# METAP2 (Methionine aminopeptidase 2) in Equus caballus

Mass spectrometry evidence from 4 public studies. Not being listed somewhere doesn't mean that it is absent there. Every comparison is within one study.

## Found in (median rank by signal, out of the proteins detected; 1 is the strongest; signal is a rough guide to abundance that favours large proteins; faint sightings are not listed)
• right ventricle; #2000 of 4600 (1 study)
• myofibroblasts; #1700 of 3200 (1 study)
• left ventricle; #2000 of 4500 (1 study)
• left atrium; #2100 of 4500 (1 study)
• right atrium; #2200 of 4800 (1 study)
• articular cartilage; #1800 of 3000 (1 study)
• superficial digital flexor tendon; #2500 of 4600 (1 study)
• common digital extensor tendon; #2600 of 3800 (1 study)